# Proteins of barramundi (Lates calcarifer) brain after 12 weeks on commercial diet A (1 to 178 of 3569)

Whole brains were taken from farmed barramundi, a tropical marine and estuarine fish, after 12 weeks on a commercial pelleted feed. The proteins were measured by label-free data-independent acquisition mass spectrometry. This feed serves as a baseline for comparing other aquaculture diets.

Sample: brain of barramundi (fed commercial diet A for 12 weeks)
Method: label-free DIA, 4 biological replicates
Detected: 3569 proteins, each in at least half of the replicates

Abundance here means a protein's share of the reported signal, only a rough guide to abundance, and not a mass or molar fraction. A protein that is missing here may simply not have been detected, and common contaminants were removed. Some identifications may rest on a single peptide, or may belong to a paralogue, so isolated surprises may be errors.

gene or accession	accession	name	abundance (ppm)
epd	A0A4W6FNU4	Ependymin	41000
A0A4W6DWE2	A0A4W6DWE2	Tubulin alpha chain	39000
HBE1	A0A4W6BUR8	Hemoglobin subunit beta-A (Hemoglobin, beta adult 1)	36000
LOC108902976	A0A4W6BV66	Hemoglobin subunit alpha	32000
A0A4W6C2G1	A0A4W6C2G1	Globin domain-containing protein	28000
A0A4W6CTX4	A0A4W6CTX4	Beta-actin	28000
tubb2b	A0A4W6G6E4	Tubulin beta chain	23000
FABP7	A0A4W6F900	Fatty acid binding protein 7, brain, b (Fatty acid-binding protein, brain)	21000
LOC108892514	A0A4W6DY28	Uncharacterized protein	20000
GAPDHS	A0A4W6EDU9	Glyceraldehyde-3-phosphate dehydrogenase (EC 1.2.1.12)	18000
MPZ	A0A4W6BT55	Myelin protein zero	17000
LOC108887901	A0A4W6EA32	Myelin basic protein	17000
LOC108889028	A0A4W6EB94	Tubulin alpha chain	15000
ATP1A1	A0A4W6EZ16	Sodium/potassium-transporting ATPase subunit alpha	13000
ALDOC	A0A4W6D991	Fructose-bisphosphate aldolase (EC 4.1.2.13)	11000
A0A4W6C2X0	A0A4W6C2X0	Globin domain-containing protein	10000
CKB	A0A4W6EH85	creatine kinase (EC 2.7.3.2)	10000
AARS1	A0A4W6DLH0	Alanine--tRNA ligase (EC 6.1.1.7) (Protein lactyltransferase AARS1)	9200
tubb4bl	A0A4W6G029	Tubulin beta chain	8800
ENO1	A0A4W6CHC6	phosphopyruvate hydratase (EC 4.2.1.11) (2-phospho-D-glycerate hydro-lyase)	8100
A0A4W6F7Y5	A0A4W6F7Y5	Sodium/potassium-transporting ATPase subunit alpha	7900
LOC108891178	A0A4W6E461	C1q domain-containing protein	7400
LDHB	A0A4W6DE92	L-lactate dehydrogenase (EC 1.1.1.27)	7200
LOC108881127	A0A4W6G2W3	UPAR/Ly6 domain-containing protein	6500
dpysl3	A0A4W6EKK5	Dihydropyrimidinase like 3	6400
ATP5F1A	A0A4W6C1E0	ATP synthase subunit alpha	6100
YWHAB	A0A4W6EV82	14-3-3 protein beta/alpha-A (Tyrosine 3-monooxygenase/tryptophan 5-monooxygenase activation protein beta)	6000
PKM	A0A4W6ELC2	Pyruvate kinase (EC 2.7.1.40)	5900
LOC108880420	A0A4W6EY05	Tubulin alpha chain	5800
PER2	A0A4W6DLP4	Serotransferrin	5600
ATP5F1B	A0A4W6DK29	ATP synthase subunit beta (EC 7.1.2.2)	5500
dpysl2b	A0A4W6C549	Dihydropyrimidinase like 2b (Dihydropyrimidinase-related protein 2b isoform X1)	5000
dhrs12la	A0A4W6BWA2	DHRS-12_like_SDR_c-like domain-containing protein (Dehydrogenase/reductase 12-like a)	5000
calm3a	A0A4W6CB13	EF-hand domain-containing protein	4900
A0A4W6CNY0	A0A4W6CNY0	ADP/ATP translocase (ADP,ATP carrier protein)	4500
DPYSL2	A0A4W6G3H0	Dihydropyrimidinase-related protein 2	4400
A0A4W6CPS2	A0A4W6CPS2	Alpha-2-macroglobulin bait region domain-containing protein	4200
MDH1	A0A4W6G8H8	Malate dehydrogenase (EC 1.1.1.37)	4100
VAT1	A0A4W6FIR8	Synaptic vesicle membrane protein VAT-1 homolog (Vesicle amine transport 1)	4000
EEF1A1	A0A4W6D130	Elongation factor 1-alpha	4000
mbpa	A0A4W6E870	Myelin basic protein	3900
cndp1	A0A4W6EUJ8	Carnosine dipeptidase 1 (Cytosolic non-specific dipeptidase isoform X1)	3800
gnb1a	A0A4W6BQ07	Guanine nucleotide binding protein (G protein), beta polypeptide 1a (Guanine nucleotide-binding protein G(I)/G(S)/G(T) subunit beta-1)	3700
STXBP1	A0A4W6FFD5	Syntaxin binding protein 1a	3600
LOC108900401	A0A4W6DGU5	Glutathione S-transferase A (Glutathione S-transferase rho)	3500
apoa1b	A0A4W6DST3	Apolipoprotein A-I	3400
SLC25A3	A0A4W6C4A1	Solute carrier family 25 member 3 (Phosphate carrier protein, mitochondrial) (Phosphate transport protein)	3200
SNCB	A0A4W6CTY7	Beta-synuclein	3200
GNAO1	A0A4W6BT92	Guanine nucleotide-binding protein G(o) subunit alpha	3200
GDI1	A0A4W6DE87	Rab GDP dissociation inhibitor	3100
MFAP4	A0A4W6CNV2	Microfibril associated protein 4 (Microfibril-associated glycoprotein 4)	2900
SLC1A2	A0A4W6EG66	Amino acid transporter	2900
neff1	A0A4W6E8D0	Low molecular weight neuronal intermediate filament (Zgc:65851)	2800
PLP1	A0A4W6FS25	Proteolipid protein 1b	2800
LOC108901871	A0A4W6DE36	Guanine nucleotide-binding protein G(O) subunit alpha isoform X1	2800
A0A4W6C790	A0A4W6C790	Neurofilament medium polypeptide (160 kDa neurofilament protein) (Neurofilament 3) (Neurofilament triplet M protein)	2800
HSPA8	A0A4W6DU61	Heat shock protein 8 (LOW QUALITY PROTEIN: heat shock cognate 70 kDa protein)	2700
hpxb	A0A4W6C1K8	Hemopexin	2600
GPM6A	A0A4W6CXC7	Neuronal membrane glycoprotein M6-a	2500
ATP6V1A	A0A4W6DLX3	H(+)-transporting two-sector ATPase (EC 7.1.2.2)	2500
UCHL1	A0A4W6EJC8	Ubiquitin carboxyl-terminal hydrolase (EC 3.4.19.12)	2500
YWHAG	A0A4W6DNV2	14-3-3 protein gamma-B (Tyrosine 3-monooxygenase/tryptophan 5-monooxygenase activation protein gamma)	2400
ENO2	A0A4W6FLX1	phosphopyruvate hydratase (EC 4.2.1.11) (2-phospho-D-glycerate hydro-lyase)	2400
GLUL	A0A4W6DJL9	Glutamine synthetase (EC 6.3.1.2)	2300
RAB3A	A0A4W6F7K0	Ras-related protein Rab-3	2300
TPI1	A0A4W6CGV8	Triosephosphate isomerase (EC 5.3.1.1)	2200
SNCG	A0A4W6ENE0	Synuclein, gamma b (breast cancer-specific protein 1)	2200
A0A4W6CPN9	A0A4W6CPN9	Alpha-2-macroglobulin-like	2200
pfn2b	A0A4W6D970	Profilin	2100
DPYSL5	A0A4W6ER39	Dihydropyrimidinase like 5a (Dihydropyrimidinase-related protein 5a isoform X1)	2100
SLC6A11	A0A4W6EUY9	Transporter	2100
LOC108876274	A0A4W6F059	14-3-3 protein zeta (Tyrosine 3-monooxygenase/tryptophan 5-monooxygenase activation protein, beta polypeptide like)	2000
akap1b	A0A4W6CAE1	A kinase (PRKA) anchor protein 1b	2000
COX2	A0A0G2UV43	Cytochrome c oxidase subunit 2	2000
GFAP	A0A4W6CET3	Glial fibrillary acidic protein	2000
VIM	A0A4W6F459	Vimentin like	2000
LOC108874055	A0A4W6CJS0	Alpha-synuclein	2000
ATP1B4	A0A4W6FS40	Sodium/potassium-transporting ATPase subunit beta	1900
ACO2	A0A4W6DIV4	Aconitate hydratase, mitochondrial (Aconitase) (EC 4.2.1.3)	1900
LOC108875665	A0A4W6F480	Peroxiredoxin-1 (EC 1.11.1.24)	1900
A0A4W6CYL7	A0A4W6CYL7	Glutamate receptor	1900
A0A4W6CH07	A0A4W6CH07	Calcium-transporting ATPase (EC 7.2.2.10)	1900
CALR	A0A4W6G232	Calreticulin	1900
PGK2	A0A4W6DLL5	Phosphoglycerate kinase (EC 2.7.2.3)	1800
A0A4W6BX44	A0A4W6BX44	Sodium/potassium-transporting ATPase subunit alpha	1800
GOT1	A0A4W6EJP1	Aspartate aminotransferase (EC 2.6.1.1)	1700
atp6v1ba	A0A4W6EAB5	Vacuolar proton pump subunit B (V-ATPase subunit B) (Vacuolar proton pump subunit B)	1700
A0A4W6ELM2	A0A4W6ELM2	hexokinase (EC 2.7.1.1)	1700
VDAC1	A0A4W6DSX9	Non-selective voltage-gated ion channel VDAC1 (Voltage-dependent anion-selective channel protein 1)	1600
A0A4W6D310	A0A4W6D310	Tubulin alpha chain	1600
A0A4W6EL97	A0A4W6EL97	Synaptosome associated protein 91b	1500
RTN1	A0A4W6FL27	Reticulon	1500
A0A4W6D221	A0A4W6D221	Histone H3	1500
A0A4W6FEE8	A0A4W6FEE8	Fascin-like domain-containing protein	1500
A0A4W6E7H2	A0A4W6E7H2	Calcium-transporting ATPase (EC 7.2.2.10)	1500
NEFH	A0A4W6GA87	Neurofilament heavy chain	1500
dnm3b	A0A4W6BX31	Interferon-induced GTP-binding protein Mx (EC 3.6.5.5) (Interferon-inducible Mx protein)	1500
SPTBN1	A0A4W6BXQ4	Spectrin beta chain	1500
eno1b	A0A4W6DA29	phosphopyruvate hydratase (EC 4.2.1.11) (2-phospho-D-glycerate hydro-lyase)	1400
A0A4W6EQC4	A0A4W6EQC4	Ig-like domain-containing protein	1400
CFL1	A0A4W6EYY4	Cofilin-1	1400
SLC17A6	A0A4W6DAD7	Solute carrier family 17 member 6 (Vesicular glutamate transporter 2.2)	1400
SNAP25	A0A4W6CHY7	Multifunctional fusion protein	1400
IDH2	A0A4W6CJ89	Isocitrate dehydrogenase	1400
NEFL	A0A4W6C5V7	Neurofilament light chain b	1400
LOC108878178	A0A4W6GA76	Uncharacterized protein LOC108878178	1400
PYGM	A0A4W6E892	Alpha-1,4 glucan phosphorylase (EC 2.4.1.1)	1400
ALDOA	A0A4W6G6D1	Fructose-bisphosphate aldolase (EC 4.1.2.13)	1300
GOT2	A0A4W6BTQ4	Aspartate aminotransferase (EC 2.6.1.1)	1300
GPI	A0A4W6G1F7	Glucose-6-phosphate isomerase (EC 5.3.1.9)	1300
A0A4W6EA57	A0A4W6EA57	Phosphatidylethanolamine binding protein 1	1300
A0A4W6D1Z2	A0A4W6D1Z2	Histone H2A	1300
LOC108880019	Q6ITU9	Parvalbumin	1300
A0A4W6CD22	A0A4W6CD22	Si:dkeyp-77h1.4	1300
A0A4W6E3Y3	A0A4W6E3Y3	Peptidyl-prolyl cis-trans isomerase (PPIase) (EC 5.2.1.8)	1300
HSPA12A	A0A4W6EAK2	Heat shock protein 12A	1200
LOC108898915	A0A4W6DSD7	Elongation factor 1-alpha	1200
NSF	A0A4W6EHT5	Vesicle-fusing ATPase (EC 3.6.4.6)	1100
GAPDH	A0A4W6DFM3	Glyceraldehyde-3-phosphate dehydrogenase (EC 1.2.1.12)	1100
apoa2	A8D3K0	Apolipoprotein	1100
ATP1B2	A0A4W6FW85	Sodium/potassium-transporting ATPase subunit beta	1100
HSP90AA1	A0A4W6F1K2	Heat shock protein 90, alpha (cytosolic), class A member 1, tandem duplicate 2	1100
A0A4W6FPN5	A0A4W6FPN5	Alpha-2-HS-glycoprotein 2	1000
PFN2	A0A4W6FMF6	Profilin	1000
LOC108879399	A0A4W6G0B5	Clathrin heavy chain	1000
LOC108902943	A0A4W6C3T2	Sodium/potassium-transporting ATPase subunit beta	1000
slc25a5	A0A4W6EVQ8	ADP/ATP translocase (ADP,ATP carrier protein)	990
lg7_2h7orf57	A0A4W6DKU9	Si:dkey-276j7.1	980
CRMP1	A0A4W6G8I6	Collapsin response mediator protein 1	980
LOC108895889	A0A4W6BSY3	Tetraspanin	960
EIF3A	A0A4W6D111	Eukaryotic translation initiation factor 3 subunit A (eIF3a) (Eukaryotic translation initiation factor 3 subunit 10) (eIF-3-theta)	950
RUVBL2	A0A4W6EEQ3	RuvB-like helicase (EC 3.6.4.12)	940
GNAI2	A0A4W6EXN0	Guanine nucleotide-binding protein G(i) subunit alpha-2 (Adenylate cyclase-inhibiting G alpha protein)	940
ckma	A0A4W6DY89	creatine kinase (EC 2.7.3.2)	940
ADD2	A0A4W6EBP7	Adducin 2 (beta) (Beta-adducin isoform X2)	930
A0A4W6BSN9	A0A4W6BSN9	Potassium inwardly rectifying channel subfamily J member 11, like	930
LOC108884292	A0A4W6CC46	Phosphoglycerate mutase (EC 5.4.2.11) (EC 5.4.2.4)	930
ATP5F1C	A0A4W6D516	ATP synthase subunit gamma	900
TKTL2	A0A4W6EZI8	Transketolase (EC 2.2.1.1)	890
LCP1	A0A4W6DEY2	Lymphocyte cytosolic protein 1 (L-plastin)	890
A0A4W6E6L5	A0A4W6E6L5	Microtubule-associated protein	860
LOC108876744	A0A4W6CX86	Cytochrome c oxidase subunit 5A, mitochondrial (Cytochrome c oxidase polypeptide Va)	860
PRDX5	A0A4W6F0X1	Peroxiredoxin-5 (EC 1.11.1.24)	860
A0A4W6EIU1	A0A4W6EIU1	Complement component c3b, tandem duplicate 2	860
AP2B1	A0A4W6DC46	AP complex subunit beta	860
CS	F8SLH1	Citrate synthase	850
DCTN2	A0A4W6EBT7	Dynactin 2 (p50)	840
LOC108900025	A0A4W6DX89	Carbonic anhydrase (EC 4.2.1.1)	840
syn1	A0A4W6FNR3	Synapsin-1 (Synapsin I)	830
INA	A0A4W6C7Q7	Internexin neuronal intermediate filament protein, alpha b	830
A0A4W6CE76	A0A4W6CE76	Phosphoglycerate mutase (EC 5.4.2.11) (EC 5.4.2.4)	820
LOC108883733	A0A4W6FHU5	Sodium/potassium-transporting ATPase subunit beta	820
A0A4W6CD33	A0A4W6CD33	C-type lectin domain containing 1	810
GPM6B	A0A4W6F490	Glycoprotein M6B (Neuronal membrane glycoprotein M6-b isoform X1)	780
NDRG4	A0A4W6D199	NDRG family member 4 (Protein NDRG4 isoform X1)	780
AK1	A0A4W6CK69	Adenylate kinase isoenzyme 1	770
SV2A	A0A4W6BVX5	Synaptic vesicle glycoprotein 2A	770
RAB41	A0A4W6EI57	RAB41, member RAS oncogene family	770
PDHB	A0A4W6BKF9	Pyruvate dehydrogenase E1 component subunit beta (EC 1.2.4.1)	760
CAMK2A	A0A4W6EVP1	calcium/calmodulin-dependent protein kinase (EC 2.7.11.17)	760
VSNL1	A0A4W6CEZ7	Visinin-like protein 1	760
SFXN3	A0A4W6DRH3	Sidoreflexin	760
YWHAQ	A0A4W6FFC4	14-3-3 protein beta/alpha-1 (Tyrosine 3-monooxygenase/tryptophan 5-monooxygenase activation protein, theta polypeptide b)	760
RAB2A	A0A4W6CP92	RAB2A, member RAS oncogene family (Ras-related protein Rab-2A)	750
DLAT	A0A4W6D5A8	Acetyltransferase component of pyruvate dehydrogenase complex (EC 2.3.1.12)	750
SOD1	A0A4W6FVB8	Superoxide dismutase	750
GNB2	A0A4W6BTJ9	Guanine nucleotide binding protein (G protein), beta polypeptide 2 (Guanine nucleotide-binding protein G(I)/G(S)/G(T) subunit beta-2 isoform X1)	740
NAPG	A0A4W6FQV8	Gamma-soluble NSF attachment protein (N-ethylmaleimide-sensitive factor attachment protein gamma)	740
COX4I1	A0A4W6C2C0	Cytochrome c oxidase subunit 4	740
LOC108901962	A0A4W6D0M0	Septin	730
H2AZ1	A0A4W6F984	Histone H2A	730
A0A4W6C088	A0A4W6C088	Microtubule-associated protein 1Ab	720
A0A4W6C6A2	A0A4W6C6A2	Dynein light chain	720
SH3GL2	A0A4W6CAY3	SH3 domain containing GRB2 like 2a, endophilin A1	720
VDAC2	A0A4W6DFF8	Non-selective voltage-gated ion channel VDAC2	720
YWHAE	A0A4W6BJP2	Tyrosine 3-monooxygenase/tryptophan 5-monooxygenase activation protein, epsilon polypeptide 1	720
basp1	A0A4W6CCZ9	Brain acid soluble protein 1 homolog	710
LOC108876810	A0A4W6EII3	Nucleoside diphosphate kinase (EC 2.7.4.6)	710

Ependymin, a glycoprotein of fish brain and cerebrospinal fluid, leads the list, ahead of tubulins, actin and the myelin proteins myelin protein zero and myelin basic protein. Brain fatty acid-binding protein (FABP7), the brain aldolase ALDOC and creatine kinase B also rank high. Haemoglobin subunits are prominent because the tissue contains blood.